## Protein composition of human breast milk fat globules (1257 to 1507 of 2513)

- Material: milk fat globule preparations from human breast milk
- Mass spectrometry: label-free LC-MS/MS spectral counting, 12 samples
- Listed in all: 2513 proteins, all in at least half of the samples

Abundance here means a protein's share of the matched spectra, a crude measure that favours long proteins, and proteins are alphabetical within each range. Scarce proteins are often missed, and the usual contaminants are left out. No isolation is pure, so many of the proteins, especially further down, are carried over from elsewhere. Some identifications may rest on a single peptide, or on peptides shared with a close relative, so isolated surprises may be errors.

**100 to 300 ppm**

| gene | description | annotated in |
| --- | --- | --- |
| ABCD1 | ATP-binding cassette sub-family D member 1 | peroxisome and mitochondrion |
| ABCF3 | ATP-binding cassette sub-family F member 3 |  |
| ABI1 | Abl interactor 1 | cytoplasm and nucleus |
| ACY1 | Aminoacylase-1 | cytoplasm |
| AKR1B1 | Aldo-keto reductase family 1 member B1 | cytoplasm |
| AKT1 | RAC-alpha serine/threonine-protein kinase | cytoplasm and nucleus |
| ALDH16A1 | Aldehyde dehydrogenase family 16 member A1 |  |
| ARHGDIB | Rho GDP-dissociation inhibitor 2 | cytoplasm and cytosol |
| ARL3 | ADP-ribosylation factor-like protein 3 | Golgi and cytoplasm |
| ARMT1 | Damage-control phosphatase ARMT1 |  |
| ARPC3 | Actin-related protein 2/3 complex subunit 3 | cytoplasm and cytoskeleton |
| BLMH | Bleomycin hydrolase | cytoplasm and cytoplasmic granule |
| C1QBP | Complement component 1 Q subcomponent-binding protein, mitochondrial | mitochondrion and nucleus |
| CD55 | Complement decay-accelerating factor | cell membrane and secreted |
| COPS2 | COP9 signalosome complex subunit 2 | cytoplasm and nucleus |
| COPS8 | COP9 signalosome complex subunit 8 | cytoplasm and nucleus |
| CPZ | Carboxypeptidase Z | secreted and extracellular space |
| CRYZ | Quinone oxidoreductase | cytoplasm |
| CYB5B | Cytochrome b5 type B | mitochondrion |
| CYFIP1/CYFIP2 | Cytoplasmic FMR1-interacting protein 1 | cytoplasm and perinuclear region |
| CYP51A1 | Lanosterol 14-alpha demethylase | endoplasmic reticulum and microsome membrane |
| DDAH2 | Putative hydrolase DDAH2 | cytoplasm and mitochondrion |
| DDX6 | Probable ATP-dependent RNA helicase DDX6 | cytoplasm and p-body |
| DENR | Density-regulated protein | cytoplasm |
| DNAJA2 | DnaJ homolog subfamily A member 2 | membrane |
| DNAJB1 | DnaJ homolog subfamily B member 1 | cytoplasm and nucleus |
| ECHS1 | Enoyl-CoA hydratase, mitochondrial | mitochondrion |
| EGF | Pro-epidermal growth factor | membrane |
| EIF2A | Eukaryotic translation initiation factor 2A |  |
| EIF2B4 | Translation initiation factor eIF2B subunit delta | cytoplasm and cytosol |
| EIF6 | Eukaryotic translation initiation factor 6 | cytoplasm and nucleus |
| ETF1 | Eukaryotic peptide chain release factor subunit 1 | cytoplasm |
| FABP5 | Fatty acid-binding protein 5 | cytoplasm and nucleus |
| FAM49B | Protein FAM49B |  |
| FAS | Tumor necrosis factor receptor superfamily member 6 | cell membrane and membrane raft |
| GMFB | Glia maturation factor beta |  |
| GMPR2 | GMP reductase 2 |  |
| GPX1 | Glutathione peroxidase 1 | cytoplasm and mitochondrion |
| GUK1 | Guanylate kinase | photoreceptor inner segment and cytoplasm |
| GYG1 | Glycogenin-1 | cytoplasm and nucleus |
| H2BC4/H2BC5/H2BC13/… | Histone H2B type 1-C/E/F/G/I | nucleus and chromosome |
| HID1 | Protein HID1 | cytoplasm and Golgi |
| HINT1 | Adenosine 5'-monophosphoramidase HINT1 | cytoplasm and nucleus |
| HSPA6 | Heat shock 70 kDa protein 6 |  |
| HSPA9 | Stress-70 protein, mitochondrial |  |
| HSPE1 | 10 kDa heat shock protein, mitochondrial | mitochondrion |
| ITFG1 | T-cell immunomodulatory protein | secreted and membrane |
| ITIH4 | Inter-alpha-trypsin inhibitor heavy chain H4 | secreted |
| KPNA4 | Importin subunit alpha-3 | cytoplasm and nucleus |
| LGMN | Legumain | lysosome |
| LIN7C | Protein lin-7 homolog C | cell membrane and basolateral cell membrane |
| LPIN1 | Phosphatidate phosphatase LPIN1 | cytoplasm and cytosol |
| LRRC57 | Leucine-rich repeat-containing protein 57 | membrane |
| METAP1 | Methionine aminopeptidase 1 | cytoplasm |
| MPI | Mannose-6-phosphate isomerase | cytoplasm |
| MYDGF | Myeloid-derived growth factor | secreted and endoplasmic reticulum |
| NDUFA9 | NADH dehydrogenase [ubiquinone] 1 alpha subcomplex subunit 9, mitochondrial | mitochondrion |
| NPLOC4 | Nuclear protein localization protein 4 homolog | cytoplasm and cytosol |
| NUDT5 | ADP-sugar pyrophosphatase | nucleus |
| OSBPL1A | Oxysterol-binding protein-related protein 1 | late endosome |
| PDIA5 | Protein disulfide-isomerase A5 | endoplasmic reticulum |
| PLEC | Plectin | cytoplasm and cytoskeleton |
| PLIN5 | Perilipin-5 | lipid droplet and cytoplasm |
| PLS1 | Plastin-1 | cytoplasm and cell projection |
| PODXL | Podocalyxin | apical cell membrane and cell projection |
| PPM1A | Protein phosphatase 1A | nucleus and cytoplasm |
| PRKAA1 | 5'-AMP-activated protein kinase catalytic subunit alpha-1 | cytoplasm and nucleus |
| PSMB6 | Proteasome subunit beta type-6 | cytoplasm and nucleus |
| PTBP3 | Polypyrimidine tract-binding protein 3 |  |
| PTTG1IP | Pituitary tumor-transforming gene 1 protein-interacting protein | membrane and cytoplasm |
| PURA | Transcriptional activator protein Pur-alpha | nucleus |
| QDPR | Dihydropteridine reductase |  |
| RAB11B | Ras-related protein Rab-11B | recycling endosome membrane and cytoplasmic vesicle |
| RAB3GAP2 | Rab3 GTPase-activating protein non-catalytic subunit | cytoplasm and endoplasmic reticulum |
| RAP2A | Ras-related protein Rap-2a | midbody and cell projection |
| REEP5 | Receptor expression-enhancing protein 5 | endoplasmic reticulum and sarcoplasmic reticulum membrane |
| RPL24 | Large ribosomal subunit protein eL24 | cytoplasm |
| RPS28 | Small ribosomal subunit protein eS28 | cytoplasm and cytosol |
| RPS6KA1 | Ribosomal protein S6 kinase alpha-1 | nucleus and cytoplasm |
| RTN3 | Reticulon-3 | endoplasmic reticulum and Golgi |
| SDF2L1 | Stromal cell-derived factor 2-like protein 1 | endoplasmic reticulum |
| SEC61B | Protein transport protein Sec61 subunit beta | endoplasmic reticulum |
| SH3BP4 | SH3 domain-binding protein 4 | membrane and clathrin-coated pit |
| SLC1A3 | Excitatory amino acid transporter 1 | cell membrane |
| SNX9 | Sorting nexin-9 | cytoplasmic vesicle membrane and cell membrane |
| SQOR | Sulfide:quinone oxidoreductase, mitochondrial | mitochondrion |
| ST14 | Suppressor of tumorigenicity 14 protein | membrane |
| STAT5B | Signal transducer and activator of transcription 5B | cytoplasm and nucleus |
| STX12 | Syntaxin-12 | endosome membrane and Golgi |
| STX5 | Syntaxin-5 | endoplasmic reticulum and Golgi |
| TIMP1 | Metalloproteinase inhibitor 1 | secreted |
| TMED4 | Transmembrane emp24 domain-containing protein 4 | endoplasmic reticulum |
| TMEM120A | Transmembrane protein 120A |  |
| TMEM14C | Transmembrane protein 14C | mitochondrion |
| TMEM222 | Transmembrane protein 222 | membrane and cell projection |
| TMX2 | Thioredoxin-related transmembrane protein 2 | endoplasmic reticulum and mitochondrion |
| TNFRSF11B | Tumor necrosis factor receptor superfamily member 11B | secreted |
| TP53I3 | Quinone oxidoreductase PIG3 |  |
| TPP1 | Tripeptidyl-peptidase 1 | lysosome and melanosome |
| TXN | Thioredoxin | nucleus and cytoplasm |
| TXNDC17 | Thioredoxin domain-containing protein 17 | cytoplasm |
| TYMP | Thymidine phosphorylase |  |
| UAP1 | UDP-N-acetylhexosamine pyrophosphorylase | cytoplasm and cytosol |
| UBE2V1 | Ubiquitin-conjugating enzyme E2 variant 1 | nucleus |
| UCHL3 | Ubiquitin carboxyl-terminal hydrolase isozyme L3 | cytoplasm |
| VDAC2 | Non-selective voltage-gated ion channel VDAC2 | mitochondrion and membrane |
| WDR37 | WD repeat-containing protein 37 | cytoplasm and nucleus |
| ZC3H15 | Zinc finger CCCH domain-containing protein 15 | cytoplasm and nucleus |
| ZNRF2 | E3 ubiquitin-protein ligase ZNRF2 | endosome membrane and lysosome |

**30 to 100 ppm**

| gene | name | annotated in |
| --- | --- | --- |
| ACADVL | Very long-chain specific acyl-CoA dehydrogenase, mitochondrial | mitochondrion |
| ACTR10 | Actin-related protein 10 | cytoplasm and cytoskeleton |
| AHCYL1/AHCYL2 | S-adenosylhomocysteine hydrolase-like protein 1 | endoplasmic reticulum and cytoplasm |
| AK2 | Adenylate kinase 2, mitochondrial | mitochondrion |
| APOC1 | Apolipoprotein C-I | secreted |
| APP | Amyloid-beta precursor protein | cell membrane and membrane |
| ARFGAP3 | ADP-ribosylation factor GTPase-activating protein 3 | cytoplasm and Golgi |
| ARPC1A | Actin-related protein 2/3 complex subunit 1A | cytoplasm and cytoskeleton |
| ATOX1 | Copper transport protein ATOX1 |  |
| BAIAP2 | BAR/IMD domain-containing adapter protein 2 | cytoplasm and membrane |
| BST2 | Bone marrow stromal antigen 2 | Golgi and cell membrane |
| C16orf58 | RUS1 family protein C16orf58 |  |
| C9 | Complement component C9 | secreted and target cell membrane |
| CAMP | Cathelicidin antimicrobial peptide | secreted and vesicle |
| CARHSP1 | Calcium-regulated heat-stable protein 1 | cytoplasm and p-body |
| CCDC134 | Coiled-coil domain-containing protein 134 | endoplasmic reticulum and secreted |
| CCL28 | C-C motif chemokine 28 | secreted |
| CD276 | CD276 antigen | membrane |
| CDC42SE1 | CDC42 small effector protein 1 | cytoplasm and cytoskeleton |
| CERS2 | Ceramide synthase 2 | endoplasmic reticulum |
| CFB | Complement factor B | secreted and cell surface |
| CHI3L1 | Chitinase-3-like protein 1 | secreted and extracellular space |
| CLCC1 | Chloride channel CLIC-like protein 1 | endoplasmic reticulum |
| CSNK1G1 | Casein kinase I isoform gamma-1 | cytoplasm |
| CTNNA1 | Catenin alpha-1 | cytoplasm and cytoskeleton |
| CXCL2 | C-X-C motif chemokine 2 | secreted |
| CYB561 | Transmembrane ascorbate-dependent reductase CYB561 | cytoplasmic vesicle and secretory vesicle |
| CYB561D2 | Transmembrane reductase CYB561D2 | endoplasmic reticulum and cytoplasmic vesicle membrane |
| CYCS | Cytochrome c | mitochondrion |
| DAP | Death-associated protein 1 |  |
| DDB1 | DNA damage-binding protein 1 | cytoplasm and nucleus |
| DERA | Deoxyribose-phosphate aldolase | cytoplasm and cytoplasmic granule |
| DLD | Dihydrolipoyl dehydrogenase, mitochondrial | mitochondrion and nucleus |
| DNPEP | Aspartyl aminopeptidase | cytoplasm |
| DUSP23 | Dual specificity protein phosphatase 23 | cytoplasm and cytosol |
| ECHDC1 | Ethylmalonyl-CoA decarboxylase | cytoplasm and cytosol |
| EIF4H | Eukaryotic translation initiation factor 4H | cytoplasm and perinuclear region |
| ELOVL5 | Very long chain fatty acid elongase 5 | endoplasmic reticulum and cell projection |
| EMC2 | ER membrane protein complex subunit 2 | endoplasmic reticulum |
| ERLIN1 | Erlin-1 | endoplasmic reticulum |
| ETFA | Electron transfer flavoprotein subunit alpha, mitochondrial | mitochondrion |
| F10 | Coagulation factor X | secreted |
| FN3KRP | Ketosamine-3-kinase |  |
| GORASP2 | Golgi reassembly-stacking protein 2 | Golgi and endoplasmic reticulum |
| GOSR2 | Golgi SNAP receptor complex member 2 | Golgi and endoplasmic reticulum |
| GRB2 | Growth factor receptor-bound protein 2 | nucleus and cytoplasm |
| H2AC25 | Histone H2A type 3 | nucleus and chromosome |
| HLA-DPA1 | HLA class II histocompatibility antigen, DP alpha 1 chain | cell membrane and endoplasmic reticulum |
| HNRNPA2B1 | Heterogeneous nuclear ribonucleoproteins A2/B1 | nucleus and nucleoplasm |
| HPRT1 | Hypoxanthine-guanine phosphoribosyltransferase | cytoplasm |
| HSPA13 | Heat shock 70 kDa protein 13 | microsome and endoplasmic reticulum |
| HYCC1 | Hyccin | cytoplasm and cytosol |
| IGHG2 | Immunoglobulin heavy constant gamma 2 | secreted and cell membrane |
| IGHG3 | Immunoglobulin heavy constant gamma 3 | secreted and cell membrane |
| ITCH | E3 ubiquitin-protein ligase Itchy homolog | cell membrane and cytoplasm |
| ITGB1 | Integrin beta-1 | cell membrane and cell projection |
| KRAS | GTPase KRas | cell membrane and endomembrane system |
| LAMP2 | Lysosome-associated membrane glycoprotein 2 | lysosome and endosome membrane |
| LHPP | Phospholysine phosphohistidine inorganic pyrophosphate phosphatase | cytoplasm and nucleus |
| LPGAT1 | Acyl-CoA:lysophosphatidylglycerol acyltransferase 1 | endoplasmic reticulum |
| LRRFIP1 | Leucine-rich repeat flightless-interacting protein 1 | nucleus and cytoplasm |
| LY6E | Lymphocyte antigen 6E | cell membrane |
| MAPRE2 | Microtubule-associated protein RP/EB family member 2 | cytoplasm and cytoskeleton |
| MBOAT7 | Membrane-bound acylglycerophosphatidylinositol O-acyltransferase MBOAT7 | endoplasmic reticulum |
| MIA3 | Transport and Golgi organization protein 1 homolog | endoplasmic reticulum |
| MPZL1 | Myelin protein zero-like protein 1 | membrane |
| MRI1 | Methylthioribose-1-phosphate isomerase | nucleus and cytoplasm |
| MTMR12 | Myotubularin-related protein 12 | cytoplasm and sarcoplasmic reticulum |
| MTX1 | Metaxin-1 | membrane and mitochondrion |
| NAXD | ATP-dependent (S)-NAD(P)H-hydrate dehydratase | mitochondrion |
| NCALD | Neurocalcin-delta |  |
| NDUFA13 | NADH dehydrogenase [ubiquinone] 1 alpha subcomplex subunit 13 | mitochondrion and nucleus |
| NHLRC2 | NHL repeat-containing protein 2 | cytoplasm and cytosol |
| NME3 | Nucleoside diphosphate kinase 3 | mitochondrion and cytoplasm |
| NT5C2 | Cytosolic purine 5'-nucleotidase | cytoplasm and cytosol |
| OXSR1 | Serine/threonine-protein kinase OSR1 | cytoplasm |
| PABPC4 | Polyadenylate-binding protein 4 | cytoplasm |
| PAIP1 | Polyadenylate-binding protein-interacting protein 1 | cytoplasm |
| PBXIP1 | Pre-B-cell leukemia transcription factor-interacting protein 1 | cytoplasm and cytoskeleton |
| PDAP1 | 28 kDa heat- and acid-stable phosphoprotein |  |
| PEA15 | Astrocytic phosphoprotein PEA-15 | cytoplasm |
| PEF1 | Peflin | cytoplasm and endoplasmic reticulum |
| PEX11B | Peroxisomal membrane protein 11B | peroxisome |
| PICALM | Phosphatidylinositol-binding clathrin assembly protein | cell membrane and membrane |
| PIGS | GPI-anchor transamidase component PIGS | endoplasmic reticulum |
| PLOD1 | Procollagen-lysine,2-oxoglutarate 5-dioxygenase 1 | rough endoplasmic reticulum membrane |
| PNPO | Pyridoxine-5'-phosphate oxidase |  |
| POGLUT3 | Protein O-glucosyltransferase 3 | endoplasmic reticulum |
| PPP2R2A | Serine/threonine-protein phosphatase 2A 55 kDa regulatory subunit B alpha isoform |  |
| PRPSAP2 | Phosphoribosyl pyrophosphate synthase-associated protein 2 |  |
| PSMD10 | 26S proteasome non-ATPase regulatory subunit 10 | cytoplasm and nucleus |
| PSMD8 | 26S proteasome non-ATPase regulatory subunit 8 |  |
| PSMD9 | 26S proteasome non-ATPase regulatory subunit 9 |  |
| PXMP2 | Peroxisomal membrane protein 2 | peroxisome |
| PYM1 | Partner of Y14 and mago | cytoplasm and nucleus |
| RAB7B | Ras-related protein Rab-7b | late endosome and lysosome |
| RHOBTB3 | Rho-related BTB domain-containing protein 3 | Golgi |
| RIT1 | GTP-binding protein Rit1 | cell membrane |
| RNASE4 | Ribonuclease 4 | secreted |
| RNF141 | RING finger protein 141 | membrane |
| RO60 | RNA-binding protein RO60 | cytoplasm |
| RPL28 | Large ribosomal subunit protein eL28 | cytoplasm |
| RPL29 | Large ribosomal subunit protein eL29 | cytoplasm |
| RSPRY1 | RING finger and SPRY domain-containing protein 1 | secreted |
| S100A13 | Protein S100-A13 | cytoplasm and secreted |
| S100B | Protein S100-B | cytoplasm and nucleus |
| SCAMP1 | Secretory carrier-associated membrane protein 1 | Golgi and recycling endosome membrane |
| SCAMP2 | Secretory carrier-associated membrane protein 2 | Golgi and recycling endosome membrane |
| SEC14L2 | SEC14-like protein 2 | cytoplasm and nucleus |
| SEC24A | Protein transport protein Sec24A | cytoplasmic vesicle and copii-coated vesicle membrane |
| SEC24C | Protein transport protein Sec24C | cytoplasmic vesicle and copii-coated vesicle membrane |
| SEPTIN9 | Septin-9 | cytoplasm and cytoskeleton |
| SERPINF2 | Alpha-2-antiplasmin | secreted |
| SLC46A1 | Proton-coupled folate transporter | cell membrane and apical cell membrane |
| SPART | Spartin | cytoplasm and midbody |
| SPR | Sepiapterin reductase | cytoplasm |
| SPTBN1 | Spectrin beta chain, non-erythrocytic 1 | cytoplasm and cytoskeleton |
| SRP14 | Signal recognition particle 14 kDa protein | cytoplasm |
| SSH3 | Protein phosphatase Slingshot homolog 3 | cytoplasm and cytoskeleton |
| STAMBP | STAM-binding protein | nucleus and membrane |
| STK38 | Serine/threonine-protein kinase 38 | nucleus and cytoplasm |
| STOML2 | Stomatin-like protein 2, mitochondrial | cell membrane and mitochondrion |
| STX18 | Syntaxin-18 | endoplasmic reticulum and Golgi |
| SUCLG2 | Succinate--CoA ligase [GDP-forming] subunit beta, mitochondrial | mitochondrion |
| TALDO1 | Transaldolase | nucleus and cytoplasm |
| TCN1 | Transcobalamin-1 | secreted |
| TGM2 | Protein-glutamine gamma-glutamyltransferase 2 | cytoplasm and cytosol |
| TMEM134 | Transmembrane protein 134 | membrane and cytoplasm |
| TNFSF13 | Tumor necrosis factor ligand superfamily member 13 | secreted |
| TTC39C | Tetratricopeptide repeat protein 39C |  |
| TUBB3 | Tubulin beta-3 chain | cytoplasm and cytoskeleton |
| UBA6 | Ubiquitin-like modifier-activating enzyme 6 |  |
| UBAP2L | Ubiquitin-associated protein 2-like | nucleus and chromosome |
| UBE2K | Ubiquitin-conjugating enzyme E2 K | cytoplasm |
| UBE2N | Ubiquitin-conjugating enzyme E2 N | nucleus and cytoplasm |
| UBLCP1 | Ubiquitin-like domain-containing CTD phosphatase 1 | nucleus |
| UFC1 | Ubiquitin-fold modifier-conjugating enzyme 1 |  |
| USP9X | Ubiquitin carboxyl-terminal hydrolase 9X | cytoplasm and cytosol |
| VCL | Vinculin | cell membrane and cell junction |
| VDAC3 | Non-selective voltage-gated ion channel VDAC3 | mitochondrion and membrane |
| VPS36 | Vacuolar protein-sorting-associated protein 36 | cytoplasm and endosome |
| VWA5A | von Willebrand factor A domain-containing protein 5A |  |